== Phosphorylation sites in human A549-ACE2 cells: SARS-CoV-2 infection versus mock infection at 24 hours [1-332 of 664] ==

A549 lung adenocarcinoma cells engineered to express the SARS-CoV-2 receptor ACE2 were infected with SARS-CoV-2 at a multiplicity of infection of 3 or mock-infected for 24 hours. Phosphopeptides were enriched and quantified to compare signalling states. A change at a site can reflect a change in phosphorylation or in the abundance of the protein itself.

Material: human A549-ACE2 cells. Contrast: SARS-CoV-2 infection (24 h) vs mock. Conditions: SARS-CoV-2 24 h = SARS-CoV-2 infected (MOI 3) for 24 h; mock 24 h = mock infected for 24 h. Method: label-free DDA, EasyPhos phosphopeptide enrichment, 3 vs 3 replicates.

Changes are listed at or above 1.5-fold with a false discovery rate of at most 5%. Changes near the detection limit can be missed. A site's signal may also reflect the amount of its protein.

Of 6550 phosphorylation sites tested, 398 were higher and 266 lower in “SARS-CoV-2 24 h” than in “mock 24 h”.

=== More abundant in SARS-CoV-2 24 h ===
gene,residue,accession,factor,replicates agreeing,q
LARP7,S300,Q4G0J3,22-fold,3/3,0.002
LARP7,S299,Q4G0J3,19-fold,3/3,0.001
MORC2,S739,Q9Y6X9,16-fold,3/3,0.01
DYNC1LI1,T513,Q9Y6G9,15-fold,3/3,0.003
LARP1,S517,Q6PKG0,13-fold,2/2,0.002
LARP7,S298,Q4G0J3,13-fold,3/3,0.02
SPECC1L,S171,Q69YQ0,11-fold,3/3,0.001
PDS5B,S1177,Q9NTI5,11-fold,3/3,0.003
TOMM22,S15,Q9NS69,10-fold,3/3,0.001
ARHGAP1,S51,Q07960,9.9-fold,3/3,0.001
CLN6,S31,Q9NWW5,9.7-fold,3/3,0.001
NUP214,T434,P35658,8-fold,3/3,0.01
DDX47,S9,Q9H0S4,7-fold,3/3,0.005
RPAP3,T111,Q9H6T3,6.3-fold,3/3,0.006
SZRD1,S107,Q7Z422,6.2-fold,3/3,0.003
PPP1R12A,S299,O14974,6.1-fold,3/3,0.003
MORC2,S743,Q9Y6X9,6-fold,3/3,0.006
CCNYL1,S105,Q8N7R7,6-fold,3/3,0.01
KRT18,S34,P05783,5.7-fold,3/3,0.03
FLVCR1,S536,Q9Y5Y0,5.5-fold,3/3,0.01
CAMSAP2,S862,Q08AD1,5.3-fold,3/3,0.005
SMC3,S1065,Q9UQE7,5.2-fold,3/3,0.01
PALLD,S893,Q8WX93,5.2-fold,3/3,0.007
AKAP12,S286,Q02952,5.2-fold,3/3,0.004
EPS8L2,S463,Q9H6S3,5.1-fold,3/3,0.03
JUNB,T255,P17275,5.1-fold,2/2,0.02
HTT,S1874,P42858,5-fold,3/3,0.003
BLTP3B,S414,A0JNW5,5-fold,2/2,0.03
SEC22B,S177,O75396,5-fold,2/2,0.01
BCL9L,S118,Q86UU0,5-fold,3/3,0.004
DOCK7,S898,Q96N67,4.8-fold,3/3,0.009
MAP1B,S1154,P46821,4.8-fold,3/3,0.003
SSR3,S105,Q9UNL2,4.7-fold,3/3,0.01
MYCBP2,S3931 and/or S3932,O75592,4.7-fold,3/3,0.002
DBN1,S342,Q16643,4.7-fold,3/3,0.01
NUP188,S1717,Q5SRE5,4.6-fold,3/3,0.002
KRT8,S43,P05787,4.6-fold,3/3,0.003
PRKD2,S197,Q9BZL6,4.6-fold,3/3,0.04
NHERF1,S269,O14745,4.5-fold,3/3,0.02
RAD23B,T155,P54727,4.5-fold,3/3,0.009
KCTD12,T196,Q96CX2,4.4-fold,3/3,0.006
CAP2,S309,P40123,4.4-fold,3/3,0.003
GORASP2,T225,Q9H8Y8,4.4-fold,3/3,0.009
JUNB,S259,P17275,4.4-fold,3/3,0.02
PEA15,S116,Q15121,4.3-fold,3/3,0.02
ANLN,S792,Q9NQW6,4.3-fold,3/3,0.006
MAP4,S507,P27816,4.3-fold,3/3,0.01
NUP188,S1709,Q5SRE5,4.2-fold,3/3,0.008
ATXN2L,S111,Q8WWM7,4.2-fold,3/3,0.006
SLK,S340,Q9H2G2,4.2-fold,3/3,0.009
ZC3H13,S1010,Q5T200,4.2-fold,3/3,0.03
PARD3,S695,Q8TEW0,4.1-fold,3/3,0.01
COG1,S548,Q8WTW3,4.1-fold,3/3,0.001
BCL9L,S947,Q86UU0,4-fold,3/3,0.005
WASF2,S293,Q9Y6W5,4-fold,2/2,0.03
BCL10,S138,O95999,4-fold,3/3,0.01
NUP88,S35,Q99567,3.9-fold,3/3,0.02
LNPK,S386,Q9C0E8,3.9-fold,3/3,0.03
ARK2N,S66,Q96B23,3.9-fold,3/3,0.03
COPA,S402,P53621,3.9-fold,3/3,0.007
USP36,S610,Q9P275,3.9-fold,3/3,0.04
DYNC1LI1,S510,Q9Y6G9,3.9-fold,3/3,0.02
KRT18,S7,P05783,3.9-fold,3/3,0.01
NUCKS1,S73,Q9H1E3,3.9-fold,3/3,0.01
GORASP2,T222,Q9H8Y8,3.8-fold,3/3,0.02
AKAP12,S283,Q02952,3.8-fold,3/3,0.003
CDC42EP4,S140,Q9H3Q1,3.8-fold,3/3,0.01
MARCKSL1,T148,P49006,3.8-fold,3/3,0.01
SQSTM1,S355,Q13501,3.8-fold,3/3,0.01
NASP,S421,P49321,3.8-fold,3/3,0.004
KLC1,S162,Q07866,3.7-fold,3/3,0.005
TBC1D5,S544,Q92609,3.7-fold,3/3,0.007
FUNDC2,S151,Q9BWH2,3.7-fold,3/3,0.009
SEC31A,S532,O94979,3.7-fold,3/3,0.004
NUCKS1,S75,Q9H1E3,3.7-fold,3/3,0.01
KTN1,S1313,Q86UP2,3.6-fold,3/3,0.003
DYNC1LI1,S516,Q9Y6G9,3.6-fold,3/3,0.008
KRT8,S24,P05787,3.6-fold,3/3,0.04
CDK12,T893,Q9NYV4,3.6-fold,3/3,0.007
HMGN3,S93,Q15651,3.5-fold,3/3,0.01
DOCK5,S1789,Q9H7D0,3.5-fold,3/3,0.008
MAP1B,S1389,P46821,3.4-fold,3/3,0.005
AHNAK,S135,Q09666,3.4-fold,3/3,0.008
PAFAH1B2,S2,P68402,3.4-fold,3/3,0.005
ZMYM4,S1064,Q5VZL5,3.4-fold,3/3,0.03
NUP214,S1023,P35658,3.4-fold,3/3,0.008
DIDO1,S1456,Q9BTC0,3.4-fold,3/3,0.005
SGTB,S297,Q96EQ0,3.3-fold,3/3,0.008
VPS35,S7,Q96QK1,3.3-fold,3/3,0.004
PI4K2A,S462,Q9BTU6,3.3-fold,3/3,0.04
LMO7,S988,Q8WWI1,3.3-fold,2/2,0.04
ATXN2L,S339,Q8WWM7,3.3-fold,3/3,0.03
ENSA,S2,O43768,3.3-fold,3/3,0.006
PDS5B,S1182,Q9NTI5,3.3-fold,3/3,0.01
KHSRP,S181,Q92945,3.2-fold,2/2,0.008
LSR,S530,Q86X29,3.2-fold,3/3,0.02
INF2,T1187,Q27J81,3.2-fold,3/3,0.02
MARCKSL1,S151,P49006,3.2-fold,3/3,0.04
UBASH3B,S377,Q8TF42,3.2-fold,2/2,0.03
ZMYND8,S425,Q9ULU4,3.2-fold,3/3,0.03
BCL9L,S975,Q86UU0,3.2-fold,3/3,0.03
SMC3,S1067,Q9UQE7,3.2-fold,3/3,0.04
MAP1B,S1378,P46821,3.2-fold,3/3,0.004
CTTNBP2NL,S563 and/or S568,Q9P2B4,3.2-fold,3/3,0.01
DDX20,T552,Q9UHI6,3.1-fold,3/3,0.02
RPS6KA3,T365,P51812,3.1-fold,3/3,0.01
KRT8,S21,P05787,3.1-fold,3/3,0.01
SCAMP3,S76,O14828,3.1-fold,3/3,0.006
OXSR1,S427,O95747,3.1-fold,2/2,0.04
ZC3H11A,S108,O75152,3.1-fold,3/3,0.04
REPS1,S709,Q96D71,3.1-fold,3/3,0.008
RPS6,S235,P62753,3.1-fold,3/3,0.008
SAFB,S604,Q15424,3.1-fold,3/3,0.008
SUMO3/SUMO2,S27,P55854,3.1-fold,3/3,0.004
TRIM28,S683,Q13263,3-fold,3/3,0.03
ZMYM2,T1376,Q9UBW7,3-fold,3/3,0.02
VAPB,S158,O95292,3-fold,3/3,0.03
MARCKS,S101,P29966,3-fold,3/3,0.004
MAP4,S510,P27816,3-fold,3/3,0.02
RRP15,S11,Q9Y3B9,3-fold,2/2,0.03
TNIP1,S627,Q15025,3-fold,3/3,0.02
LARP4B,S731,Q92615,3-fold,2/2,0.04
C2orf49,S189,Q9BVC5,3-fold,3/3,0.007
SERBP1,S247,Q8NC51,2.9-fold,3/3,0.02
GIT1,S362,Q9Y2X7,2.9-fold,3/3,0.005
STAT1,S727,P42224,2.9-fold,3/3,0.03
SPECC1L,S887,Q69YQ0,2.9-fold,3/3,0.006
SERBP1,S63,Q8NC51,2.9-fold,3/3,0.02
RIF1,S1873 and/or S1876,Q5UIP0,2.9-fold,3/3,0.005
DST,S3968,Q03001,2.9-fold,2/2,0.02
SMAD1,S463 and/or S465,Q15797,2.9-fold,3/3,0.009
BCL9L,T936,Q86UU0,2.9-fold,3/3,0.04
SLC6A15,S699,Q9H2J7,2.9-fold,2/2,0.02
PPP6R1,S531,Q9UPN7,2.9-fold,3/3,0.02
COPA,S173,P53621,2.9-fold,3/3,0.007
SLC4A2,S113,P04920,2.9-fold,3/3,0.01
SQSTM1,S272,Q13501,2.8-fold,3/3,0.006
MAP1B,S1208,P46821,2.8-fold,3/3,0.006
SLC12A7,S40,Q9Y666,2.8-fold,2/2,0.04
RBM34,S14,P42696,2.8-fold,3/3,0.004
SLC35B2,S427,Q8TB61,2.8-fold,3/3,0.007
TBC1D10B,S707,Q4KMP7,2.8-fold,3/3,0.01
MAP1B,S1339,P46821,2.8-fold,3/3,0.01
GYS1,S731,P13807,2.8-fold,3/3,0.03
CCNL1,T325,Q9UK58,2.7-fold,2/2,0.04
SPECC1L,S832,Q69YQ0,2.7-fold,3/3,0.006
RPS6KA3,S369,P51812,2.7-fold,3/3,0.006
MAP1B,S995,P46821,2.7-fold,3/3,0.009
IWS1,S377,Q96ST2,2.7-fold,2/2,0.05
LMO7,S991,Q8WWI1,2.7-fold,3/3,0.008
SEC22B,S137,O75396,2.7-fold,3/3,0.04
TAGLN2,S163,P37802,2.7-fold,3/3,0.02
HNRNPH1/HNRNPH2,S104,P31943,2.7-fold,3/3,0.006
NUP98,S623,P52948,2.7-fold,3/3,0.01
UBE2O,S439,Q9C0C9,2.6-fold,3/3,0.03
ZNF326,S478,Q5BKZ1,2.6-fold,3/3,0.01
LASP1,S146,Q14847,2.6-fold,2/2,0.05
DHX9,S321,Q08211,2.6-fold,3/3,0.01
CARMIL1,S1291,Q5VZK9,2.6-fold,3/3,0.03
MAP1B,S992,P46821,2.6-fold,3/3,0.01
RAD23B,S160,P54727,2.6-fold,3/3,0.007
RMDN3,S46,Q96TC7,2.6-fold,3/3,0.006
RHBDF2,S325 and/or S328,Q6PJF5,2.6-fold,3/3,0.008
CDC42BPA,S1629,Q5VT25,2.6-fold,3/3,0.04
SOS1,S1134,Q07889,2.6-fold,3/3,0.02
FAM169A,S378,Q9Y6X4,2.6-fold,3/3,0.03

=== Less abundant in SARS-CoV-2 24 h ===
symbol,site,accession,factor,replicates agreeing,q
CEP131,S105,Q9UPN4,30-fold,2/2,0.001
RPS17,S113,P08708,24-fold,3/3,0.001
CDCA2,S470,Q69YH5,23-fold,3/3,0.001
TMPO,T74,P42166,19-fold,3/3,0.001
BCOR,S571,Q6W2J9,11-fold,3/3,0.001
SCRIB,S1541,Q14160,9.2-fold,2/2,0.03
DUSP9,S328,Q99956,8.6-fold,2/2,0.003
PPFIA1,S242,Q13136,8-fold,2/2,0.004
NDRG1,S336,Q92597,7.7-fold,2/2,0.004
IGF2R,S2484,P11717,7.2-fold,3/3,0.04
RNF214,S497,Q8ND24,5.9-fold,3/3,0.008
EDC4,S729,Q6P2E9,5.6-fold,2/2,0.006
EDC4,S741,Q6P2E9,5.4-fold,2/2,0.006
MARCKS,S131,P29966,5.3-fold,3/3,0.03
BCL7C,S114,Q8WUZ0,5.2-fold,2/2,0.01
TP53BP1,S1678,Q12888,5.1-fold,3/3,0.006
RBBP6,S1644,Q7Z6E9,5-fold,2/2,0.03
USP24,S2077,Q9UPU5,5-fold,3/3,0.04
CEP170,S1515,Q5SW79,4.4-fold,2/2,0.01
ANP32A,S29,P39687,4-fold,2/2,0.04
EPRS1,S886,P07814,3.9-fold,3/3,0.04
CIC,S2318,Q96RK0,3.9-fold,2/2,0.02
NELFE,S181,P18615,3.7-fold,3/3,0.01
SLC1A3,S512,P43003,3.7-fold,2/2,0.02
CIC,S2282,Q96RK0,3.6-fold,2/2,0.03
RAD9A,S336 and/or S341,Q99638,3.6-fold,3/3,0.006
FAM234B,S33,A2RU67,3.6-fold,3/3,0.04
FAM234B,S30,A2RU67,3.6-fold,3/3,0.04
SZT2,S1825,Q5T011,3.6-fold,3/3,0.004
SPTBN1,S2319,Q01082,3.6-fold,3/3,0.01
SZT2,S1819,Q5T011,3.5-fold,2/2,0.009
GRIPAP1,S688,Q4V328,3.5-fold,2/2,0.02
ADD1,S586,P35611,3.2-fold,3/3,0.03
NDRG1,S333,Q92597,3.2-fold,2/2,0.009
SPTBN1,T2320,Q01082,3.2-fold,3/3,0.02
CCNL1,S335,Q9UK58,3.2-fold,3/3,0.04
U2SURP,S951,O15042,3.1-fold,2/2,0.04
SRCAP,S2787,Q6ZRS2,3.1-fold,3/3,0.004
AEBP2,S18 and/or S24,Q6ZN18,3-fold,3/3,0.03
TMPO,S168,P42166,3-fold,2/2,0.02
EPB41L3,S460,Q9Y2J2,3-fold,3/3,0.02
LARP1,S75,Q6PKG0,3-fold,3/3,0.04
AMOT,S309,Q4VCS5,2.9-fold,3/3,0.03
NOP56,S519,O00567,2.9-fold,3/3,0.009
BRD4,S1070,O60885,2.9-fold,3/3,0.02
CHD8,S1420 and/or S1424,Q9HCK8,2.9-fold,3/3,0.01
SEC62,T158,Q99442,2.9-fold,3/3,0.03
UBAP2L,S477,Q14157,2.9-fold,3/3,0.01
FYTTD1,S23,Q96QD9,2.8-fold,3/3,0.04
PHKA1,S985,P46020,2.7-fold,3/3,0.03
RANBP2,S833,P49792,2.7-fold,3/3,0.02
ANAPC1,S377,Q9H1A4,2.7-fold,3/3,0.05
CLASP2,S360,O75122,2.6-fold,2/2,0.04
CDC42EP1,S192,Q00587,2.6-fold,3/3,0.05
SNX1,S72,Q13596,2.6-fold,2/2,0.02
ZMYND8,S460,Q9ULU4,2.6-fold,2/2,0.04
PABIR2,S119,Q7Z309,2.6-fold,3/3,0.01
EML4,S144,Q9HC35,2.6-fold,3/3,0.02
ATXN2,S784,Q99700,2.6-fold,2/2,0.02
SPTBN1,S2316,Q01082,2.6-fold,3/3,0.04
EPB41L3,T469,Q9Y2J2,2.6-fold,3/3,0.02
RBBP6,S1179,Q7Z6E9,2.5-fold,2/2,0.03
MAP4,S1073,P27816,2.5-fold,3/3,0.02
PDCD4,S94,Q53EL6,2.5-fold,3/3,0.007
NEFM,S30,P07197,2.5-fold,2/2,0.04
USP1,S475,O94782,2.5-fold,3/3,0.01
CLASRP,S331,Q8N2M8,2.5-fold,3/3,0.03
PCDH9,S943 and/or T954,Q9HC56,2.4-fold,3/3,0.02
TCOF1,S1227,Q13428,2.4-fold,3/3,0.01
SCAF1,T1001,Q9H7N4,2.4-fold,3/3,0.03
SMARCC1,T398,Q92922,2.4-fold,3/3,0.03
RBMXL1,S88,Q96E39,2.4-fold,3/3,0.02
BAIAP2,S259,Q9UQB8,2.3-fold,2/2,0.04
ATP13A1,S899,Q9HD20,2.3-fold,3/3,0.01
CDC42EP1,S113,Q00587,2.3-fold,2/2,0.04
SMG1,T3569,Q96Q15,2.3-fold,3/3,0.02
ZNF768,S90 and/or S97,Q9H5H4,2.3-fold,3/3,0.008
SMG1,T3573,Q96Q15,2.3-fold,3/3,0.008
FOXC1,S320,Q12948,2.3-fold,3/3,0.02
CREBBP,S2063,Q92793,2.2-fold,3/3,0.01
GPRIN1,S704,Q7Z2K8,2.2-fold,2/2,0.02
TP53BP1,S398,Q12888,2.2-fold,3/3,0.01
SON,S1948,P18583,2.2-fold,3/3,0.02
CLASP2,S364,O75122,2.2-fold,2/2,0.02
CDCA7L,T77 and/or S79,Q96GN5,2.2-fold,3/3,0.02
NHERF1,S302,O14745,2.2-fold,3/3,0.01
SON,S1952,P18583,2.2-fold,3/3,0.03
MARCKSL1,S36,P49006,2.2-fold,3/3,0.01
BAIAP2L1,S354,Q9UHR4,2.2-fold,3/3,0.009
NKX6-1,S334,P78426,2.2-fold,3/3,0.01
ZNF703,S252,Q9H7S9,2.2-fold,3/3,0.03
SCAF1,S874,Q9H7N4,2.1-fold,3/3,0.04
MGA,S607,Q8IWI9,2.1-fold,3/3,0.01
MIS18BP1,S1008,Q6P0N0,2.1-fold,2/2,0.05
SON,S1950,P18583,2.1-fold,3/3,0.04
WAC,T457,Q9BTA9,2.1-fold,3/3,0.03
RBBP6,S1221,Q7Z6E9,2.1-fold,3/3,0.02
IRS4,S1252,O14654,2.1-fold,3/3,0.01
IRS4,Y779,O14654,2.1-fold,3/3,0.02
TUT4,S49,Q5TAX3,2.1-fold,2/2,0.03
HECW2,S1042,Q9P2P5,2.1-fold,2/2,0.02
WIZ,S1134,O95785,2.1-fold,3/3,0.02
ZMYND8,S486,Q9ULU4,2.1-fold,3/3,0.04
SPTBN1,S2341,Q01082,2.1-fold,3/3,0.04
LBR,S97,Q14739,2.1-fold,3/3,0.03
CCDC85C,S246,A6NKD9,2-fold,2/2,0.03
RASEF,S377,Q8IZ41,2-fold,3/3,0.01
SLTM,S553,Q9NWH9,2-fold,2/2,0.03
SETD2,S1988 and/or S1992,Q9BYW2,2-fold,3/3,0.02
NCOA5,S381,Q9HCD5,2-fold,3/3,0.02
TBC1D4,S787,O60343,2-fold,2/2,0.03
MICALL1,S578,Q8N3F8,2-fold,3/3,0.01
AGFG1,T177,P52594,2-fold,3/3,0.009
MAP1S,S655,Q66K74,2-fold,3/3,0.02
MTA1,S576,Q13330,2-fold,3/3,0.01
CCDC86,S21,Q9H6F5,2-fold,3/3,0.04
PHF3,S1642,Q92576,2-fold,3/3,0.02
DAXX,S178,Q9UER7,2-fold,2/2,0.04
TP53BP1,S975,Q12888,2-fold,3/3,0.04
PRDM2,S643,Q13029,2-fold,2/2,0.03
KDM5C,S1359,P41229,2-fold,3/3,0.02
CBY1,S20,Q9Y3M2,2-fold,3/3,0.04
RLIM,S230,Q9NVW2,2-fold,3/3,0.02
RLIM,S228,Q9NVW2,2-fold,3/3,0.02
NASP,T490,P49321,2-fold,3/3,0.02
RABEP1,S410,Q15276,2-fold,3/3,0.01
SSBP2,S321,P81877,1.9-fold,2/2,0.04
RALBP1,S463,Q15311,1.9-fold,3/3,0.02
UBAP2L,S453,Q14157,1.9-fold,3/3,0.03
BUB1,S596,O43683,1.9-fold,2/2,0.04
SPEN,S1062,Q96T58,1.9-fold,3/3,0.02
MICALL1,S640,Q8N3F8,1.9-fold,3/3,0.02
EEF2K,S18,O00418,1.9-fold,3/3,0.03
MYCBP2,S2787,O75592,1.9-fold,3/3,0.02
UBE2O,S87 and/or S89,Q9C0C9,1.9-fold,2/2,0.04
MAPT,S579,P10636,1.9-fold,3/3,0.04
NASP,S127,P49321,1.9-fold,3/3,0.01
CTR9,S1085,Q6PD62,1.9-fold,2/2,0.04
RABEP1,S407,Q15276,1.9-fold,3/3,0.02
TMPO,T160,P42166,1.9-fold,3/3,0.02
CCDC86,S50,Q9H6F5,1.9-fold,3/3,0.05
C9orf40,S69,Q8IXQ3,1.9-fold,2/2,0.04
ZBTB21,S507,Q9ULJ3,1.9-fold,3/3,0.02
NUP35,S73,Q8NFH5,1.9-fold,3/3,0.01
DENND4C,S1293,Q5VZ89,1.9-fold,3/3,0.03
ERBIN,S852,Q96RT1,1.9-fold,3/3,0.02
MARCKSL1,S165,P49006,1.9-fold,3/3,0.05
STK11IP,S389,Q8N1F8,1.9-fold,3/3,0.02
GSE1,S909,Q14687,1.9-fold,3/3,0.02
SETD2,S1995,Q9BYW2,1.9-fold,3/3,0.03
MLF2,S238,Q15773,1.8-fold,3/3,0.03
NCL,S28 and/or S34,P19338,1.8-fold,3/3,0.03
KANSL3,S540,Q9P2N6,1.8-fold,3/3,0.03
WAC,S53,Q9BTA9,1.8-fold,3/3,0.02
MID1,S92,O15344,1.8-fold,3/3,0.02
MAP1S,S657,Q66K74,1.8-fold,3/3,0.04
CSTF2,S524,P33240,1.8-fold,3/3,0.02
NCAPD3,S1382,P42695,1.8-fold,3/3,0.04
KMT2A,S142,Q03164,1.8-fold,3/3,0.04
NUP35,S66,Q8NFH5,1.8-fold,3/3,0.03
AGFG1,S181,P52594,1.8-fold,3/3,0.01
NOP14,S349,P78316,1.8-fold,3/3,0.04
CPAP,S759,Q9HC77,1.8-fold,3/3,0.03
HUWE1,S2365,Q7Z6Z7,1.8-fold,3/3,0.03
ESCO2,S75,Q56NI9,1.8-fold,3/3,0.02
SRSF2,S189,Q01130,1.8-fold,3/3,0.02

Several adjacent sites on LARP7 rise strongly, as do sites on LARP1, MORC2 and the AP-1 factor JUNB. Falling sites include several on cell-cycle and mitotic proteins such as CDCA2, CEP131, TMPO and CEP170.